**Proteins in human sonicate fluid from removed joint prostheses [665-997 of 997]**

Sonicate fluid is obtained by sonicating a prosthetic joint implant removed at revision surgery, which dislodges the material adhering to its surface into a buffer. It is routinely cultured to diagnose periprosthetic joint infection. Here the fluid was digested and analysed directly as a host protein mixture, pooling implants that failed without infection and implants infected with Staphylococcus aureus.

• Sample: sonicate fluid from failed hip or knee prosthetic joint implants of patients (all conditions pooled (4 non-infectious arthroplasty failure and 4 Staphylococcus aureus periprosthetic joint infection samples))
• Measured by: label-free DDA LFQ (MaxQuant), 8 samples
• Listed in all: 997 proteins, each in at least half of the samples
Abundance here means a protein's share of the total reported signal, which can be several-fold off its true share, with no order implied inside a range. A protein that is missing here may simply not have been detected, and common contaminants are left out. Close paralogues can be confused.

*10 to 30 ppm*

| gene | accession | description |
| --- | --- | --- |
| AARS1 | P49588 | Alanine--tRNA ligase, cytoplasmic |
| ABI3BP | Q7Z7G0 | Target of Nesh-SH3 |
| ABRACL | Q9P1F3 | Costars family protein ABRACL |
| ACO2 | Q99798 | Aconitate hydratase, mitochondrial |
| ACTR1A | P61163 | Alpha-centractin |
| ACTR2 | P61160 | Actin-related protein 2 |
| ADD2 | P35612 | Beta-adducin |
| ADK | P55263 | Adenosine kinase |
| ADSS2 | P30520 | Adenylosuccinate synthetase isozyme 2 |
| AKAP12 | Q02952 | A-kinase anchor protein 12 |
| AKR1C3/AKR1C4 | P42330 | Aldo-keto reductase family 1 member C3 |
| ALDH2 | P05091 | Aldehyde dehydrogenase, mitochondrial |
| ANP32A | P39687 | Acidic leucine-rich nuclear phosphoprotein 32 family member A |
| ANXA3 | P12429 | Annexin A3 |
| APOBR | Q0VD83 | Apolipoprotein B receptor |
| ARG1 | P05089 | Arginase-1 |
| ATP5F1A | P25705 | ATP synthase F(1) complex subunit alpha, mitochondrial |
| ATP5F1D | P30049 | ATP synthase F(1) complex subunit delta, mitochondrial |
| ATP6V1E1/ATP6V1E2 | P36543 | V-type proton ATPase subunit E 1 |
| BDH2 | Q9BUT1 | Dehydrogenase/reductase SDR family member 6 |
| BID | P55957 | BH3-interacting domain death agonist |
| C11orf54 | Q9H0W9 | Ester hydrolase C11orf54 |
| CANX | P27824 | Calnexin |
| CAPN2 | P17655 | Calpain-2 catalytic subunit |
| CARHSP1 | Q9Y2V2 | Calcium-regulated heat-stable protein 1 |
| CARS1 | P49589 | Cysteine--tRNA ligase, cytoplasmic |
| CCT4 | P50991 | T-complex protein 1 subunit delta |
| CCT6A | P40227 | T-complex protein 1 subunit zeta |
| CD109 | Q6YHK3 | CD109 antigen |
| CEACAM8 | P31997 | Cell adhesion molecule CEACAM8 |
| CFL2 | Q9Y281 | Cofilin-2 |
| CFP | P27918 | Properdin |
| CHMP4A | Q9BY43 | Charged multivesicular body protein 4a |
| CHMP4B | Q9H444 | Charged multivesicular body protein 4b |
| CLTC | Q00610 | Clathrin heavy chain 1 |
| CMPK1 | P30085 | UMP-CMP kinase |
| CNBP | P62633 | CCHC-type zinc finger nucleic acid binding protein |
| CNDP1 | Q96KN2 | Beta-Ala-His dipeptidase |
| CNRIP1 | Q96F85 | CB1 cannabinoid receptor-interacting protein 1 |
| COL12A1 | Q99715 | Collagen alpha-1(XII) chain |
| COL14A1 | Q05707 | Collagen alpha-1(XIV) chain |
| COL5A1 | P20908 | Collagen alpha-1(V) chain |
| CRISP3 | P54108 | Cysteine-rich secretory protein 3 |
| CRK | P46108 | Adapter molecule crk |
| CS | O75390 | Citrate synthase, mitochondrial |
| CSF1R | P07333 | Macrophage colony-stimulating factor 1 receptor |
| CYB5R3 | P00387 | NADH-cytochrome b5 reductase 3 |
| DBNL | Q9UJU6 | Drebrin-like protein |
| DNPH1 | O43598 | 5-hydroxymethyl-dUMP N-hydrolase |
| EDF1 | O60869 | Endothelial differentiation-related factor 1 |
| EEA1 | Q15075 | Early endosome antigen 1 |
| EIF2S3/EIF2S3B | P41091 | Eukaryotic translation initiation factor 2 subunit 3 |
| EIF3J | O75822 | Eukaryotic translation initiation factor 3 subunit J |
| EIF4A2 | Q14240 | Eukaryotic initiation factor 4A-II |
| EIF4E | P06730 | Eukaryotic translation initiation factor 4E |
| ELAVL1 | Q15717 | ELAV-like protein 1 |
| ELOC | Q15369 | Elongin-C |
| ERP29 | P30040 | Endoplasmic reticulum resident protein 29 |
| ERP44 | Q9BS26 | Endoplasmic reticulum resident protein 44 |
| EWSR1 | Q01844 | RNA-binding protein EWS |
| F13B | P05160 | Coagulation factor XIII B chain |
| FBXO7 | Q9Y3I1 | F-box only protein 7 |
| FH | P07954 | Fumarate hydratase, mitochondrial |
| FKBP3 | Q00688 | Peptidyl-prolyl cis-trans isomerase FKBP3 |
| FSTL1 | Q12841 | Follistatin-related protein 1 |
| FUCA1 | P04066 | Tissue alpha-L-fucosidase |
| GBP1/GBP2 | P32455 | Guanylate-binding protein 1 |
| GDI1 | P31150 | Rab GDP dissociation inhibitor alpha |
| GET3 | O43681 | ATPase GET3 |
| GGH | Q92820 | Gamma-glutamyl hydrolase |
| GLIPR2 | Q9H4G4 | Golgi-associated plant pathogenesis-related protein 1 |
| GM2A | P17900 | Ganglioside GM2 activator |
| GMFG | O60234 | Glia maturation factor gamma |
| GNPDA1 | P46926 | Glucosamine-6-phosphate deaminase 1 |
| GNS | P15586 | N-acetylglucosamine-6-sulfatase |
| GPLD1 | P80108 | Phosphatidylinositol-glycan-specific phospholipase D |
| GRHPR | Q9UBQ7 | Glyoxylate reductase/hydroxypyruvate reductase |
| GUK1 | Q16774 | Guanylate kinase |
| GUSB | P08236 | Beta-glucuronidase |
| GYG1 | P46976 | Glycogenin-1 |
| HDDC3 | Q8N4P3 | Guanosine-3',5'-bis(diphosphate) 3'-pyrophosphohydrolase MESH1 |
| HDGF | P51858 | Hepatoma-derived growth factor |
| HEXA | P06865 | Beta-hexosaminidase subunit alpha |
| HMBS | P08397 | Porphobilinogen deaminase |
| HMOX1 | P09601 | Heme oxygenase 1 |
| HNMT | P50135 | Histamine N-methyltransferase |
| HNRNPL | P14866 | Heterogeneous nuclear ribonucleoprotein L |
| HNRNPU | Q00839 | Heterogeneous nuclear ribonucleoprotein U |
| HSPA9 | P38646 | Stress-70 protein, mitochondrial |
| HSPG2 | P98160 | Basement membrane-specific heparan sulfate proteoglycan core protein |
| HTRA1 | Q92743 | Serine protease HTRA1 |
| IAH1 | Q2TAA2 | Isoamyl acetate-hydrolyzing esterase 1 homolog |
| IDH2 | P48735 | Isocitrate dehydrogenase [NADP], mitochondrial |
| IGFBP4 | P22692 | Insulin-like growth factor-binding protein 4 |
| IGFBP6 | P24592 | Insulin-like growth factor-binding protein 6 |
| IGHV1-24 | A0A0C4DH33 | Immunoglobulin heavy variable 1-24 |
| IGKV1-5 | P01602 | Immunoglobulin kappa variable 1-5 |
| IGKV1-8/IGKV1-9 | A0A0C4DH67 | Immunoglobulin kappa variable 1-8 |
| IGLC7 | A0M8Q6 | Immunoglobulin lambda constant 7 |
| KHSRP | Q92945 | Far upstream element-binding protein 2 |
| KYNU | Q16719 | Kynureninase |
| LAMP2 | P13473 | Lysosome-associated membrane glycoprotein 2 |
| LHPP | Q9H008 | Phospholysine phosphohistidine inorganic pyrophosphate phosphatase |
| LMNB1 | P20700 | Lamin-B1 |
| MACROH2A1 | O75367 | Core histone macro-H2A.1 |
| ME1 | P48163 | NADP-dependent malic enzyme |
| ME2 | P23368 | NAD-dependent malic enzyme, mitochondrial |
| MNDA | P41218 | Myeloid cell nuclear differentiation antigen |
| MTAP | Q13126 | S-methyl-5'-thioadenosine phosphorylase |
| MVP | Q14764 | Major vault protein |
| MYL12A/MYL12B | P19105 | Myosin regulatory light chain 12A |
| NACA | Q13765 | Nascent polypeptide-associated complex subunit alpha |
| NAP1L4 | Q99733 | Nucleosome assembly protein 1-like 4 |
| NCF1C/NCF1/NCF1B | A8MVU1 | Putative neutrophil cytosol factor 1C |
| NES | P48681 | Nestin |
| NIBAN2 | Q96TA1 | Protein Niban 2 |
| NIT2 | Q9NQR4 | Omega-amidase NIT2 |
| NUCB1 | Q02818 | Nucleobindin-1 |
| NUDC | Q9Y266 | Nuclear migration protein nudC |
| NUDT5 | Q9UKK9 | ADP-sugar pyrophosphatase |
| OSTF1 | Q92882 | Osteoclast-stimulating factor 1 |
| PABPC1/PABPC3 | P11940 | Polyadenylate-binding protein 1 |
| PAFAH1B1 | P43034 | Platelet-activating factor acetylhydrolase IB subunit beta |
| PCBD1 | P61457 | Pterin-4-alpha-carbinolamine dehydratase |
| PCNP | Q8WW12 | PEST proteolytic signal-containing nuclear protein |
| PCOLCE | Q15113 | Procollagen C-endopeptidase enhancer 1 |
| PDCD5 | O14737 | Programmed cell death protein 5 |
| PDIA6 | Q15084 | Protein disulfide-isomerase A6 |
| PFAS | O15067 | Phosphoribosylformylglycinamidine synthase |
| PLBD2 | Q8NHP8 | Putative phospholipase B-like 2 |
| PLD3 | Q8IV08 | 5'-3' exonuclease PLD3 |
| PLEK | P08567 | Pleckstrin |
| PLXDC2 | Q6UX71 | Plexin domain-containing protein 2 |
| PMM2 | O15305 | Phosphomannomutase 2 |
| PPIL3 | Q9H2H8 | Peptidyl-prolyl cis-trans isomerase-like 3 |
| PPP1CB | P62140 | Serine/threonine-protein phosphatase PP1-beta catalytic subunit |
| PRKAR1A | P10644 | cAMP-dependent protein kinase type I-alpha regulatory subunit |
| PSMA4 | P25789 | Proteasome subunit alpha type-4 |
| PSMD14 | O00487 | 26S proteasome non-ATPase regulatory subunit 14 |
| PSME2 | Q9UL46 | Proteasome activator complex subunit 2 |
| PTBP1 | P26599 | Polypyrimidine tract-binding protein 1 |
| PTGES3 | Q15185 | Prostaglandin E synthase 3 |
| PTRHD1 | Q6GMV3 | Putative peptidyl-tRNA hydrolase PTRHD1 |
| PURA | Q00577 | Transcriptional activator protein Pur-alpha |
| PYGL | P06737 | Glycogen phosphorylase, liver form |
| PYM1 | Q9BRP8 | Partner of Y14 and mago |
| RAB1B | Q9H0U4 | Ras-related protein Rab-1B |
| RAB5B | P61020 | Ras-related protein Rab-5B |
| RAB5C | P51148 | Ras-related protein Rab-5C |
| RDX | P35241 | Radixin |
| RHOG | P84095 | Rho-related GTP-binding protein RhoG |
| RIDA | P52758 | 2-iminobutanoate/2-iminopropanoate deaminase |
| RPE/RPEL1 | Q96AT9 | Ribulose-phosphate 3-epimerase |
| RPL12 | P30050 | Large ribosomal subunit protein uL11 |
| RPL13 | P26373 | Large ribosomal subunit protein eL13 |
| RPL23A | P62750 | Large ribosomal subunit protein uL23 |
| RPL7 | P18124 | Large ribosomal subunit protein uL30 |
| RPLP0/RPLP0P6 | P05388 | Large ribosomal subunit protein uL10 |
| RPS12 | P25398 | Small ribosomal subunit protein eS12 |
| RPS16 | P62249 | Small ribosomal subunit protein uS9 |
| RPS19 | P39019 | Small ribosomal subunit protein eS19 |
| RPS21 | P63220 | Small ribosomal subunit protein eS21 |
| RPS3 | P23396 | Small ribosomal subunit protein uS3 |
| RTN4 | Q9NQC3 | Reticulon-4 |
| SCRN1 | Q12765 | Secernin-1 |
| SCRN2 | Q96FV2 | Secernin-2 |
| SEC31A | O94979 | Protein transport protein Sec31A |
| SEPTIN9 | Q9UHD8 | Septin-9 |
| SERPINB6 | P35237 | Serpin B6 |
| SERPINH1 | P50454 | Serpin H1 |
| SFPQ | P23246 | Splicing factor, proline- and glutamine-rich |
| SKP1 | P63208 | S-phase kinase-associated protein 1 |
| SNX2 | O60749 | Sorting nexin-2 |
| SNX3 | O60493 | Sorting nexin-3 |
| SNX5 | Q9Y5X3 | Sorting nexin-5 |
| SORBS1 | Q9BX66 | Sorbin and SH3 domain-containing protein 1 |
| SPTBN1 | Q01082 | Spectrin beta chain, non-erythrocytic 1 |
| STRAP | Q9Y3F4 | Serine-threonine kinase receptor-associated protein |
| STX7 | O15400 | Syntaxin-7 |
| TAF15/FUS | Q92804 | TATA-binding protein-associated factor 2N |
| TCP1 | P17987 | T-complex protein 1 subunit alpha |
| TFRC | P02786 | Transferrin receptor protein 1 |
| TGM2 | P21980 | Protein-glutamine gamma-glutamyltransferase 2 |
| THBS1 | P07996 | Thrombospondin-1 |
| TMOD3 | Q9NYL9 | Tropomodulin-3 |
| TPD52L2 | O43399 | Tumor protein D54 |
| TPP2 | P29144 | Tripeptidyl-peptidase 2 |
| TSN | Q15631 | Translin |
| UFC1 | Q9Y3C8 | Ubiquitin-fold modifier-conjugating enzyme 1 |
| UGDH | O60701 | UDP-glucose 6-dehydrogenase |
| UROD | P06132 | Uroporphyrinogen decarboxylase |
| VPS26A | O75436 | Vacuolar protein sorting-associated protein 26A |
| VPS29 | Q9UBQ0 | Vacuolar protein sorting-associated protein 29 |
| VPS35 | Q96QK1 | Vacuolar protein sorting-associated protein 35 |
| VSIG4 | Q9Y279 | V-set and immunoglobulin domain-containing protein 4 |

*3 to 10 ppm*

| gene | accession | protein |
| --- | --- | --- |
| ACAT2 | Q9BWD1 | Acetyl-CoA acetyltransferase, cytosolic |
| ACOT1/ACOT2 | Q86TX2 | Acyl-coenzyme A thioesterase 1 |
| ACY1 | Q03154 | Aminoacylase-1 |
| ADRM1 | Q16186 | Proteasomal ubiquitin receptor ADRM1 |
| ANPEP | P15144 | Aminopeptidase N |
| BCHE | P06276 | Cholinesterase |
| BPI | P17213 | Bactericidal permeability-increasing protein |
| BST1 | Q10588 | ADP-ribosyl cyclase/cyclic ADP-ribose hydrolase 2 |
| CALU | O43852 | Calumenin |
| CCT5 | P48643 | T-complex protein 1 subunit epsilon |
| CCT7 | Q99832 | T-complex protein 1 subunit eta |
| CNN2/CNN3 | Q99439 | Calponin-2 |
| COL5A2 | P05997 | Collagen alpha-2(V) chain |
| COPA | P53621 | Coatomer subunit alpha |
| COPG1 | Q9Y678 | Coatomer subunit gamma-1 |
| COPS4 | Q9BT78 | COP9 signalosome complex subunit 4 |
| COPS8 | Q99627 | COP9 signalosome complex subunit 8 |
| CORO7 | P57737 | Coronin-7 |
| CREG1 | O75629 | Protein CREG1 |
| CTSH | P09668 | Pro-cathepsin H |
| CTTN | Q14247 | Src substrate cortactin |
| DAB2 | P98082 | Disabled homolog 2 |
| DCTN2 | Q13561 | Dynactin subunit 2 |
| DCUN1D1 | Q96GG9 | DCN1-like protein 1 |
| DCXR | Q7Z4W1 | L-xylulose reductase |
| DDAH1 | O94760 | N(G),N(G)-dimethylarginine dimethylaminohydrolase 1 |
| DDX3X/DDX3Y | O00571 | ATP-dependent RNA helicase DDX3X |
| DLST | P36957 | Dihydrolipoyllysine-residue succinyltransferase component of 2-oxoglutarate dehydrogenase complex, mitochondrial |
| DNPEP | Q9ULA0 | Aspartyl aminopeptidase |
| DPYD | Q12882 | Dihydropyrimidine dehydrogenase [NADP(+)] |
| DYNC1H1 | Q14204 | Cytoplasmic dynein 1 heavy chain 1 |
| DYNC1I2 | Q13409 | Cytoplasmic dynein 1 intermediate chain 2 |
| EML4 | Q9HC35 | Echinoderm microtubule-associated protein-like 4 |
| F9 | P00740 | Coagulation factor IX |
| FAM107B | Q9H098 | Protein FAM107B |
| FASN | P49327 | Fatty acid synthase |
| FKBP2 | P26885 | Peptidyl-prolyl cis-trans isomerase FKBP2 |
| FN3K | Q9H479 | Fructosamine-3-kinase |
| GARS1 | P41250 | Glycine--tRNA ligase |
| GCA | P28676 | Grancalcin |
| GLUD1/GLUD2 | P00367 | Glutamate dehydrogenase 1, mitochondrial |
| GMFB | P60983 | Glia maturation factor beta |
| GOT2 | P00505 | Aspartate aminotransferase, mitochondrial |
| GPX4 | P36969 | Phospholipid hydroperoxide glutathione peroxidase GPX4 |
| H2AX/H2AC21/H2AC1 | P16104 | Histone H2AX |
| HBQ1 | P09105 | Hemoglobin subunit theta-1 |
| HGFAC | Q04756 | Hepatocyte growth factor activator serine protease |
| HMGN1 | P05114 | Non-histone chromosomal protein HMG-14 |
| HNRNPC | P07910 | Heterogeneous nuclear ribonucleoproteins C1/C2 |
| HNRNPR | O43390 | Heterogeneous nuclear ribonucleoprotein R |
| HNRNPUL2 | Q1KMD3 | Heterogeneous nuclear ribonucleoprotein U-like protein 2 |
| HSPB6 | O14558 | Heat shock protein beta-6 |
| HSPH1 | Q92598 | Heat shock protein 105 kDa |
| IGFBP3 | P17936 | Insulin-like growth factor-binding protein 3 |
| IGHV1-2 | P23083 | Immunoglobulin heavy variable 1-2 |
| IGKV1-13/IGKV1D-13 | P0DP09 | Immunoglobulin kappa variable 1-13 |
| ILF3 | Q12906 | Interleukin enhancer-binding factor 3 |
| IPO5 | O00410 | Importin-5 |
| IPO9 | Q96P70 | Importin-9 |
| ISOC1 | Q96CN7 | Isochorismatase domain-containing protein 1 |
| ITGB2 | P05107 | Integrin beta-2 |
| KNTC1 | P50748 | Kinetochore-associated protein 1 |
| LRP1 | Q07954 | Prolow-density lipoprotein receptor-related protein 1 |
| LZIC | Q8WZA0 | Protein LZIC |
| MMP8 | P22894 | Neutrophil collagenase |
| MPP1 | Q00013 | 55 kDa erythrocyte membrane protein |
| MRC2 | Q9UBG0 | C-type mannose receptor 2 |
| MTHFD1 | P11586 | C-1-tetrahydrofolate synthase, cytoplasmic |
| MZB1 | Q8WU39 | Marginal zone B- and B1-cell-specific protein |
| NAP1L1 | P55209 | Nucleosome assembly protein 1-like 1 |
| NCF2 | P19878 | Neutrophil cytosol factor 2 |
| NID1 | P14543 | Nidogen-1 |
| NIF3L1 | Q9GZT8 | NIF3-like protein 1 |
| NIPSNAP3A | Q9UFN0 | Protein NipSnap homolog 3A |
| NT5C | Q8TCD5 | 5'(3')-deoxyribonucleotidase, cytosolic type |
| PADI4 | Q9UM07 | Protein-arginine deiminase type-4 |
| PALLD | Q8WX93 | Palladin |
| PDLIM3 | Q53GG5 | PDZ and LIM domain protein 3 |
| PFDN2 | Q9UHV9 | Prefoldin subunit 2 |
| PFDN5 | Q99471 | Prefoldin subunit 5 |
| PGM3 | O95394 | Phosphoacetylglucosamine mutase |
| PIP4K2A/PIP4K2B | P48426 | Phosphatidylinositol 5-phosphate 4-kinase type-2 alpha |
| PPP1R7 | Q15435 | Protein phosphatase 1 regulatory subunit 7 |
| PPP3CA/PPP3CB | Q08209 | Protein phosphatase 3 catalytic subunit alpha |
| PRELP | P51888 | Prolargin |
| PREP | P48147 | Prolyl endopeptidase |
| PRG2 | P13727 | Bone marrow proteoglycan |
| PRKACB/PRKACA | P22694 | cAMP-dependent protein kinase catalytic subunit beta |
| PRKAR2A | P13861 | cAMP-dependent protein kinase type II-alpha regulatory subunit |
| PSMC1 | P62191 | 26S proteasome regulatory subunit 4 |
| PSMC3 | P17980 | 26S proteasome regulatory subunit 6A |
| PSMD11 | O00231 | 26S proteasome non-ATPase regulatory subunit 11 |
| PSMD13 | Q9UNM6 | 26S proteasome non-ATPase regulatory subunit 13 |
| PTGR1 | Q14914 | Prostaglandin reductase 1 |
| RAB14 | P61106 | Ras-related protein Rab-14 |
| RCSD1 | Q6JBY9 | CapZ-interacting protein |
| RNASE4 | P34096 | Ribonuclease 4 |
| RPS18 | P62269 | Small ribosomal subunit protein uS13 |
| RPS28 | P62857 | Small ribosomal subunit protein eS28 |
| RUVBL1 | Q9Y265 | RuvB-like 1 |
| SAFB | Q15424 | Scaffold attachment factor B1 |
| SEC13 | P55735 | Protein SEC13 homolog |
| SEC23A/SEC23B | Q15436 | Protein transport protein Sec23A |
| SEPTIN2 | Q15019 | Septin-2 |
| SERBP1 | Q8NC51 | SERPINE1 mRNA-binding protein 1 |
| SERPINB10 | P48595 | Serpin B10 |
| SF1 | Q15637 | Splicing factor 1 |
| SFRP4 | Q6FHJ7 | Secreted frizzled-related protein 4 |
| SHPK | Q9UHJ6 | Sedoheptulokinase |
| SPAG9 | O60271 | C-Jun-amino-terminal kinase-interacting protein 4 |
| STAT1 | P42224 | Signal transducer and activator of transcription 1-alpha/beta |
| SUB1 | P53999 | Activated RNA polymerase II transcriptional coactivator p15 |
| TANGO2 | Q6ICL3 | Transport and Golgi organization protein 2 homolog |
| TAX1BP3 | O14907 | Tax1-binding protein 3 |
| TKFC | Q3LXA3 | Triokinase/FMN cyclase |
| TMOD1 | P28289 | Tropomodulin-1 |
| TMPO | P42167 | Lamina-associated polypeptide 2, isoforms beta/gamma |
| TNXB/TNXA | P22105 | Tenascin-X |
| TPM1 | P09493 | Tropomyosin alpha-1 chain |
| TWF1 | Q12792 | Twinfilin-1 |
| UBAC1 | Q9BSL1 | Ubiquitin-associated domain-containing protein 1 |
| UBE2K | P61086 | Ubiquitin-conjugating enzyme E2 K |
| UBXN1 | Q04323 | UBX domain-containing protein 1 |
| VASN | Q6EMK4 | Vasorin |
| WBP2 | Q969T9 | WW domain-binding protein 2 |
| XPNPEP1 | Q9NQW7 | Xaa-Pro aminopeptidase 1 |
| XRCC6 | P12956 | X-ray repair cross-complementing protein 6 |
| YBX3 | P16989 | Y-box-binding protein 3 |
| YOD1 | Q5VVQ6 | Ubiquitin thioesterase OTU1 |

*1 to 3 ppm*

| gene | accession | description |
| --- | --- | --- |
| ATG3 | Q9NT62 | Ubiquitin-like-conjugating enzyme ATG3 |
| CRLF3 | Q8IUI8 | Cytokine receptor-like factor 3 |
| MMP3 | P08254 | Stromelysin-1 |
| PFKL | P17858 | ATP-dependent 6-phosphofructokinase, liver type |
| PROC | P04070 | Vitamin K-dependent protein C |
| SEPTIN7 | Q16181 | Septin-7 |
| SND1 | Q7KZF4 | Staphylococcal nuclease domain-containing protein 1 |
| XPO7 | Q9UIA9 | Exportin-7 |

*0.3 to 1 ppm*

| symbol | protein id | protein name |
| --- | --- | --- |
| IGLV5-39 | A0A0G2JS06 | Immunoglobulin lambda variable 5-39 |